Oryza sativa Os10g0528400 (glutathione transferase) [A3C6P3]

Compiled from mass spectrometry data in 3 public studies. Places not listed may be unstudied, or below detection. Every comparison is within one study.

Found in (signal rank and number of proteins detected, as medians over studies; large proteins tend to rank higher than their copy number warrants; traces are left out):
- seed  #270 of 6000 (1 study)
- leaf  #1100 of 7700 (2 studies, 640 to 1600)

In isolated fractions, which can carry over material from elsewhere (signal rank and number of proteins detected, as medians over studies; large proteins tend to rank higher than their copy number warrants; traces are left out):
- mature grain, starch granules  #270 of 1200 (1 study)

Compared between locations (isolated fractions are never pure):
- seed vs leaf [Oryza sativa]: 3.2x higher (n=3)